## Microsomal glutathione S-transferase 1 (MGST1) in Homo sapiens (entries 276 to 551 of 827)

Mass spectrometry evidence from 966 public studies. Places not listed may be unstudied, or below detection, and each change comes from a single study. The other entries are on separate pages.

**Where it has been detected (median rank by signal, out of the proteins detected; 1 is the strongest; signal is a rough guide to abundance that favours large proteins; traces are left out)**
• Kasumi-1 cells | no. 1600 of 5900 (1 study)
• mobilized peripheral blood CD34+ cells | no. 1900 of 8300 (1 study)
• AML cells | no. 1600 of 5800 (4 studies, 63 to 2900)
• LUHMES cells | no. 1400 of 4700 (2 studies, 1200 to 1600)
• brain microvascular endothelial cells | no. 1400 of 4900 (5 studies, 1100 to 1500)
• HEK293 Flp-In cells | no. 1900 of 8400 (1 study)
• PC-3 and PC-3M cells | no. 1100 of 2600 (1 study)
• gastric cancer cell lines | no. 1800 of 7500 (1 study)
• sonicate fluid | no. 1100 of 2700 (1 study)
• RPMI-8226 cells | no. 1600 of 6200 (2 studies, 520 to 2800)
• synovial membrane | no. 1700 of 7000 (1 study)
• AsPC-1 cells | no. 1300 of 4000 (3 studies, 1200 to 1600)
• skin organoid epidermis | no. 1800 of 7100 (1 study)
• parietal cortex | no. 1300 of 3700 (1 study)
• MEG-01 cells | no. 1800 of 7300 (2 studies, 500 to 3100)
• cancer-associated fibroblasts | no. 1700 of 6400 (1 study)
• ACHN cells | no. 1200 of 3400 (1 study)
• DKFZ-BT66 cells | no. 1600 of 5700 (1 study)
• triple-negative breast cancer cells | no. 1000 of 2300 (1 study)
• prostate cancer cells | no. 1900 of 8400 (2 studies, 810 to 3100)
• entorhinal cortex | no. 1500 of 4800 (1 study)
• enteroids | no. 1700 of 6300 (1 study)
• A549-hACE2 cells | no. 1700 of 6700 (1 study)
• MRC-5 cells | no. 1300 of 3500 (3 studies, 630 to 1300)
• THP-1 macrophages | no. 1500 of 4900 (7 studies, 150 to 4900)
• trophectoderm stem cells | no. 1200 of 3000 (1 study)
• neutrophils | no. 1200 of 3200 (3 studies, 1200 to 1600)
• olfactory bulb | no. 1200 of 3300 (1 study)
• iPSC-derived midbrain progenitor cells | no. 1800 of 6700 (1 study)
• 143B cells | no. 1500 of 4500 (1 study)
• SK-BR-3 cells | no. 1600 of 5600 (3 studies, 550 to 3000)
• Capan-2 cells | no. 1100 of 2400 (3 studies, 310 to 1200)
• breast tumor | no. 1400 of 3900 (4 studies, 300 to 3200)
• OCI-AML3 cells | no. 1400 of 4300 (3 studies, 560 to 2000)
• lung endothelial cells | no. 2000 of 8500 (1 study)
• colon cancer cells | no. 1700 of 6100 (1 study)
• OV81.2 cells | no. 1900 of 7200 (1 study)
• LN-229 cells | no. 1200 of 2900 (1 study)
• SUIT-2.028 cells | no. 920 of 1700 (1 study)
• endothelial colony forming cells | no. 2000 of 8300 (1 study)
• 3D bone model | no. 1300 of 3300 (1 study)
• CFPAC-1 cells | no. 1100 of 2300 (1 study)
• EGI-1 cells | no. 1700 of 5800 (1 study)
• A549-hACE2 cells (Homo sapiens with Severe acute respiratory syndrome coronavirus 2) | no. 1800 of 6700 (1 study)
• PLB-985 cells | no. 1700 of 5900 (1 study)
• THP-1 cells | no. 1600 of 4800 (14 studies, middle half 1200 to 2800)
• retinal pigment epithelium | no. 1900 of 7100 (1 study)
• PL45 cells | no. 1100 of 2500 (1 study)
• SW1710 cells | no. 1100 of 2500 (1 study)
• HFF-1 cells (Homo sapiens with Human betaherpesvirus 5) | no. 1600 of 5100 (1 study)
• pancreas | no. 1500 of 4500 (4 studies, 1400 to 2300)
• SGBS preadipocytes | no. 1200 of 2600 (1 study)
• temporal artery | no. 1500 of 4200 (1 study)
• hepatic progenitor cells | no. 1300 of 3400 (1 study)
• iPS cells | no. 1400 of 3800 (4 studies, 690 to 1800)
• olfactory mucosa | no. 1300 of 3300 (1 study)
• HEK293T cells | no. 1800 of 6100 (20 studies, middle half 1300 to 2900)
• colorectal adenoma | no. 1700 of 5200 (2 studies, 810 to 2500)
• gastric tumor tissue | no. 900 of 1500 (1 study)
• monocytes | no. 1300 of 2900 (2 studies, 550 to 2000)
• occipital cortex | no. 1400 of 3800 (1 study)
• ReN-derived astrocytes | no. 1100 of 2300 (1 study)
• H1975 cells | no. 1300 of 3000 (1 study)
• OCI-AML5 cells | no. 1800 of 5900 (1 study)
• HPAC cells | no. 1200 of 2400 (3 studies, 1100 to 1300)
• liver microtissues | no. 860 of 1300 (1 study)
• iPSC-derived neural stem cells | no. 920 of 1500 (1 study)
• SK-MEL-28 cells | no. 2000 of 7000 (2 studies, 1200 to 2800)
• mammary xenograft tumor (Homo sapiens with Mus musculus) | no. 2200 of 8300 (1 study)
• MDA-MB-436 cells | no. 980 of 1600 (1 study)
• HPAF-II cells | no. 1300 of 2700 (3 studies, 550 to 1400)
• sperm | no. 1700 of 5000 (4 studies, 1600 to 2700)
• placenta barrier model | no. 2100 of 7000 (1 study)
• MDA-MB-468 cells | no. 1800 of 5600 (5 studies, 1100 to 2600)
• SQ20B cells | no. 1400 of 3200 (1 study)
• CA1 region of hippocampus | no. 1800 of 5300 (1 study)
• epithelium overlying fibroblastic foci | no. 1200 of 2500 (1 study)
• iPSC-derived cardiomyocytes | no. 1400 of 3300 (7 studies, 690 to 2600)
• temporal lobe | no. 1500 of 3800 (1 study)
• LP-1 cells | no. 2300 of 8100 (1 study)
• SKM-1 cells | no. 1900 of 6000 (1 study)
• MV4-11 cells | no. 2100 of 7000 (4 studies, 490 to 2800)
• Huh7 cells (Homo sapiens with SARS coronavirus) | no. 2000 of 6500 (1 study)
• lymph node perfusate | no. 970 of 1500 (1 study)
• HFFF2 cells | no. 2100 of 6700 (1 study)
• iPSC-derived neural stem cells (Homo sapiens with Dengue virus) | no. 1000 of 1500 (1 study)
• iPSC-derived neural stem cells (Homo sapiens with Zika virus) | no. 1000 of 1500 (1 study)
• right atrial appendage | no. 1600 of 3900 (1 study)
• monocyte-derived dendritic cells | no. 1200 of 2100 (1 study)
• sputum | no. 1300 of 2600 (1 study)
• aortic smooth muscle cells | no. 1900 of 5300 (1 study)
• SK-MEL-147 cells | no. 2300 of 8000 (1 study)
• WI-38 cells | no. 1300 of 2500 (1 study)
• Caco-2 cells | no. 1700 of 4400 (4 studies, 850 to 2300)
• ABC-1 cells | no. 1500 of 3300 (1 study)
• MNT-1 cells | no. 2000 of 5800 (2 studies, 1700 to 2300)
• Mono-Mac-6 cells | no. 2000 of 6000 (1 study)
• GP2d cells | no. 2100 of 6200 (1 study)
• hESC-derived organoids | no. 2200 of 7200 (1 study)
• craniopharyngioma | no. 1600 of 3600 (1 study)
• iPSC-derived midbrain dopaminergic neurons | no. 2200 of 6800 (2 studies, 1200 to 3200)
• HFFF2 cells (Homo sapiens with Human betaherpesvirus 5) | no. 2200 of 6800 (1 study)
• THP-1 cells (Homo sapiens with Mycobacterium marinum) | no. 1500 of 3100 (1 study)
• UM-UC-3 cells | no. 1700 of 4100 (2 studies, 1500 to 2000)
• Patu-T cells | no. 1400 of 2800 (1 study)
• fibroblasts (Homo sapiens with human cytomegalovirus) | no. 2200 of 6600 (1 study)
• ascending colon | no. 1300 of 2300 (1 study)
• dental pulp stem cells | no. 1800 of 4400 (1 study)
• tear fluid | no. 1500 of 3200 (2 studies, 1100 to 2000)
• RH36 cells | no. 1800 of 4300 (1 study)
• white matter | no. 2000 of 5200 (2 studies, 660 to 3300)
• HCT116 cells | no. 2000 of 5400 (24 studies, middle half 1400 to 2700)
• hippocampus | no. 1900 of 4700 (2 studies, 1600 to 2200)
• Caki-1 cells | no. 1600 of 3400 (1 study)
• A375 cells | no. 2200 of 6000 (11 studies, middle half 1200 to 2700)
• BLM cells | no. 2500 of 7700 (1 study)
• pancreatic cancer cells | no. 2400 of 7000 (2 studies, 2000 to 2800)
• SW1990 cells | no. 2400 of 7000 (1 study)
• prostate | no. 1400 of 2500 (1 study)
• MM6 cells | no. 2200 of 5900 (1 study)
• SNU-C5 cells (Homo sapiens with Escherichia coli) | no. 2700 of 9100 (1 study)
• U2OS cells | no. 2200 of 5800 (8 studies, middle half 1800 to 3500)
• blood outgrowth endothelial cells | no. 2600 of 8300 (1 study)
• cerebellum | no. 1800 of 3700 (4 studies, 1300 to 2400)
• pancreatic duct-like organoids | no. 2100 of 5200 (2 studies, 1400 to 2700)
• coronary artery smooth muscle cells | no. 1700 of 3600 (2 studies, 1500 to 2000)
• bone marrow stromal stem cells | no. 1700 of 3700 (1 study)
• HFFF-TERT fibroblasts (Homo sapiens with human cytomegalovirus) | no. 2200 of 5800 (1 study)
• OCI-AML2 cells | no. 2100 of 5200 (2 studies, 1800 to 2400)
• cultured breast cell line | no. 2400 of 6900 (1 study)
• Tig120 fibroblasts | no. 1700 of 3500 (1 study)
• HT-1080 cells | no. 2400 of 6600 (4 studies, 660 to 3000)
• EOL-1 cells | no. 2300 of 5900 (1 study)
• induced neurons | no. 2600 of 7600 (3 studies, 2300 to 3200)
• circulating osteoprogenitor cells | no. 1600 of 2900 (1 study)
• HMEC-1 cells | no. 1700 of 3300 (1 study)
• MKL-1 cells (Homo sapiens with Merkel cell polyomavirus) | no. 1900 of 3900 (1 study)
• iPSC-derived neurons | no. 2400 of 6800 (6 studies, 290 to 3100)
• 1321N1 cells | no. 3100 of 11000 (1 study)
• Ishikawa cells | no. 2200 of 5400 (2 studies, 2000 to 2400)
• KBM-7 cells | no. 2600 of 7500 (1 study)
• BJ-5ta cells | no. 2400 of 6400 (1 study)
• cerebral organoids | no. 2200 of 5400 (5 studies, 940 to 3400)
• COR-L24 cells | no. 2800 of 8500 (1 study)
• T-REx-293 cells | no. 2500 of 7100 (2 studies, 2400 to 2600)
• U937 cells | no. 2200 of 5400 (4 studies, 1600 to 3400)
• low-density neutrophils | no. 1700 of 3200 (1 study)
• UPMD2 cells | no. 1700 of 3200 (1 study)
• mesenchymal stem cells | no. 2200 of 5100 (4 studies, 290 to 2700)
• SNU-C5 cells | no. 2700 of 8000 (1 study)
• perirhinal cortex | no. 2200 of 4900 (1 study)
• internal thoracic artery endothelial cells | no. 1700 of 3000 (1 study)
• lung tumor | no. 2100 of 4700 (5 studies, 980 to 4200)
• HEK293 cells | no. 2400 of 5800 (22 studies, middle half 1800 to 2900)
• 1411H cells | no. 1400 of 2100 (1 study)
• colon submucosa/wall | no. 1700 of 3000 (1 study)
• anus | no. 1600 of 2600 (1 study)
• mesangial cells | no. 2600 of 6800 (1 study)
• MEL202 R625G-DEG cells | no. 2800 of 7900 (1 study)
• brain | no. 2200 of 4900 (4 studies, 1100 to 4000)
• K562 cells | no. 2600 of 6500 (14 studies, middle half 1800 to 3000)
• WM239A cells | no. 2700 of 7200 (1 study)
• D283 Med cells | no. 3100 of 9600 (1 study)
• HPDE cells | no. 1600 of 2500 (1 study)
• KG-1 cells | no. 2500 of 6000 (1 study)
• THP-1 cells (Homo sapiens with Semliki Forest virus) | no. 2300 of 4900 (1 study)
• bronchial epithelial cells (Homo sapiens with Severe acute respiratory syndrome-related coronavirus) | no. 2400 of 5400 (1 study)
• ovarian carcinoma | no. 2200 of 4400 (1 study)
• A1847 cells | no. 2200 of 4400 (1 study)
• HEL cells | no. 2400 of 5500 (1 study)
• LNCaP AI cells | no. 2700 of 6700 (1 study)
• blood | no. 1900 of 3400 (1 study)
• OKF6/TERT1 cells | no. 2100 of 4100 (1 study)
• skin tumor | no. 2700 of 6500 (1 study)
• substantia nigra | no. 2300 of 4800 (3 studies, 570 to 2800)
• exocrine pancreas parenchyma | no. 2600 of 5900 (1 study)
• SCC-25 cells | no. 1900 of 3300 (1 study)
• stratum corneum | no. 2000 of 3500 (1 study)
• ovarian clear cell carcinoma cells | no. 2600 of 6100 (1 study)
• iPSC-derived myoblasts | no. 2600 of 5700 (1 study)
• SET-2 cells | no. 2600 of 5900 (1 study)
• iPSC-derived macrophages | no. 2700 of 6400 (2 studies, 1400 to 4000)
• intestinal epithelial cell monolayers | no. 2500 of 5500 (1 study)
• epithelial cells | no. 1900 of 2900 (1 study)
• brainstem organoids | no. 1900 of 3000 (1 study)
• tumor-associated macrophages | no. 2400 of 4700 (2 studies, 1500 to 3200)
• LM2 cells | no. 3000 of 7400 (1 study)
• H1792 cells | no. 1900 of 2900 (1 study)
• Caco-2 cells (Homo sapiens with Severe acute respiratory syndrome coronavirus 2) | no. 2500 of 5100 (4 studies, 2000 to 2700)
• Huh7 xenograft tumor (Homo sapiens with Mus musculus) | no. 2300 of 4400 (1 study)
• kidney organoids | no. 2300 of 4200 (1 study)
• esophagus | no. 2100 of 3400 (3 studies, 800 to 2700)
• skull | no. 2100 of 3300 (1 study)
• 293T cells | no. 2600 of 5400 (2 studies, 2200 to 3100)
• proximal tubular epithelial cells | no. 2900 of 6400 (1 study)
• cancer cell lines | no. 2900 of 6600 (1 study)
• bronchial epithelial cells (Homo sapiens with Severe acute respiratory syndrome coronavirus 2) | no. 2700 of 5400 (1 study)
• A549-ACE2 cells (Homo sapiens with Severe acute respiratory syndrome coronavirus 2) | no. 2700 of 5700 (3 studies, 340 to 4300)
• 293T cells (Homo sapiens with Severe acute respiratory syndrome coronavirus 2) | no. 3200 of 7600 (1 study)
• high-grade glioma | no. 2200 of 3500 (2 studies, 1400 to 2900)
• acute myeloid leukemia cells | no. 2400 of 4300 (1 study)
• heart | no. 2400 of 4200 (1 study)
• soleus muscle | no. 2800 of 5800 (1 study)
• low-grade serous ovarian cancer cells | no. 2200 of 3400 (1 study)
• myocardium | no. 2900 of 6000 (1 study)
• SW480 and SW620 cells | no. 2300 of 3700 (1 study)
• OVCAR-8 cells | no. 3100 of 6600 (1 study)
• frontal cortex | no. 2800 of 5300 (2 studies, 1400 to 4100)
• aortic valve | no. 2400 of 3800 (1 study)
• endometrium | no. 2400 of 4000 (1 study)
• pancreatic stellate cells | no. 2500 of 4200 (1 study)
• HEL92.1.7 cells | no. 3000 of 5800 (1 study)
• melanoma | no. 3000 of 6100 (2 studies, 1400 to 4600)
• cerebral cortex | no. 2900 of 5500 (3 studies, 2400 to 2900)
• A549-ACE2 cells | no. 3000 of 5700 (3 studies, 360 to 4300)
• pancreatic stroma | no. 2900 of 5300 (1 study)
• JJN-3 cells | no. 3600 of 8400 (1 study)
• MCF7 and T47D cells | no. 3400 of 7400 (1 study)
• temporal cortex | no. 2900 of 5300 (1 study)
• ECRF24 cells | no. 2300 of 3300 (1 study)
• iPSC-derived retinal pigment epithelium | no. 3500 of 7600 (1 study)
• 1BR3-hTERT cells | no. 3400 of 7400 (1 study)
• NCI-H1568 cells | no. 3400 of 7200 (1 study)
• metastatic pancreatic ductal adenocarcinoma tumor | no. 3400 of 7000 (1 study)
• MM1 cells | no. 3100 of 5900 (3 studies, 1500 to 3400)
• luminal progenitor cells | no. 3100 of 5800 (1 study)
• A2780 cells | no. 3200 of 6300 (2 studies, 2500 to 4000)
• NB4 cells | no. 3200 of 6000 (1 study)
• kidney tubular epithelial cells | no. 3900 of 9200 (1 study)
• lentoid bodies | no. 3800 of 8700 (1 study)
• AMO-1 cells | no. 3000 of 5300 (1 study)
• colon goblet cells | no. 3400 of 6800 (1 study)
• pancreatic tumor | no. 3800 of 8200 (2 studies, 2400 to 5200)
• PNT1A cells | no. 3100 of 5300 (1 study)
• dermal microvascular endothelial cells | no. 3400 of 6700 (2 studies, 3300 to 3600)
• cervical squamous cell carcinoma cells | no. 3400 of 6300 (1 study)
• SK-N-BE(2) cells | no. 3700 of 7600 (1 study)
• head and neck squamous cell carcinoma tumor | no. 4100 of 9200 (1 study)
• stem cell-derived islets | no. 2900 of 4700 (1 study)
• glioma stem cells | no. 3600 of 7000 (1 study)
• pancreatic islets | no. 2900 of 4700 (1 study)
• HFFF-TERT fibroblasts | no. 3500 of 6900 (2 studies, 2400 to 4700)
• MDA-MB-231-LM2 cells | no. 3200 of 5600 (1 study)
• CD34+ hematopoietic stem/progenitor cells | no. 3600 of 7000 (1 study)
• HFFF-TERT fibroblasts (Homo sapiens with Vaccinia virus) | no. 3600 of 6900 (2 studies, 2400 to 4800)
• UT-7 cells | no. 3300 of 5900 (1 study)
• Ramos cells | no. 3600 of 6700 (2 studies, 3200 to 3900)
• low-grade serous ovarian carcinoma cell lines | no. 3300 of 5500 (1 study)
• osteoblasts | no. 3700 of 7100 (1 study)
• HFFF-TERT fibroblasts (Homo sapiens with Human betaherpesvirus 5) | no. 3700 of 7000 (2 studies, 2900 to 4600)
• KG-1a cells | no. 3500 of 6000 (1 study)
• U1 cells (Homo sapiens with Human immunodeficiency virus 1) | no. 3700 of 6400 (1 study)
• SaOS-2 cells | no. 3800 of 7000 (1 study)
• LPS141 cells | no. 4200 of 8200 (1 study)
• H9 embryonic stem cells | no. 3200 of 4600 (1 study)
• gingival fibroblasts (Homo sapiens with Human alphaherpesvirus 1) | no. 3400 of 5200 (1 study)
• SW480 cells | no. 4300 of 8200 (4 studies, 3500 to 5600)
• left atrium | no. 3500 of 5300 (1 study)
• vertebra | no. 3800 of 5700 (1 study)
• urothelial cells (Homo sapiens with BK polyomavirus) | no. 4300 of 7500 (1 study)
• anterior lens capsule | no. 3700 of 5500 (1 study)
• urothelial cells | no. 4400 of 7500 (1 study)
• pleura | no. 3800 of 5500 (1 study)
• SIG-M5 cells | no. 3900 of 5800 (1 study)
• fibroblasts (Homo sapiens with Human betaherpesvirus 5) | no. 4300 of 6900 (1 study)
• bone marrow plasma cells | no. 4000 of 5900 (1 study)
• fibroblasts (Homo sapiens with Murine respirovirus) | no. 4500 of 7300 (1 study)
• embryoid bodies | no. 4500 of 7200 (1 study)
• QBI-293 cells | no. 4500 of 7000 (1 study)
• iPSC-derived neuronal cells | no. 4900 of 7600 (1 study)
• THP-1 macrophages (Homo sapiens with Vaccinia virus) | no. 4900 of 7200 (1 study)
• Flp-In 293 cells | no. 5100 of 7700 (1 study)
• prefrontal cortex | no. 5400 of 8500 (1 study)
• OPM-2 cells | no. 5700 of 8100 (1 study)

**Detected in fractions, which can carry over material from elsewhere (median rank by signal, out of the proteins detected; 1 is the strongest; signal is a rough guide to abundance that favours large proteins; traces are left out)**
• RT4 cells, amyloid fraction | no. 45 of 1300 (1 study)
• induced pluripotent stem cells, mitochondria-enriched membranes | no. 74 of 3300 (1 study)